# Mg chelatase, subunit ChlI (ZMO1624), Zymomonas mobilis

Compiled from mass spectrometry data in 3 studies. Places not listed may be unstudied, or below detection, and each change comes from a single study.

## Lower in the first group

- cell pellets of Zymomonas mobilis ZM4 expressing Caulobacter crescentus glycosyl hydrolase GH3; cellobiose-adapted growth vs glucose growth: 1.7-fold (n=3)
- Zymomonas mobilis ZM4 cells grown in rich medium with glucose; aerobic vs anaerobic growth, rich medium, stationary phase: 1.7-fold (n=3)
- Zymomonas mobilis ZM4 cultures grown anaerobically; 100% hydrolysate vs minimal medium: 1.8-fold (n=3)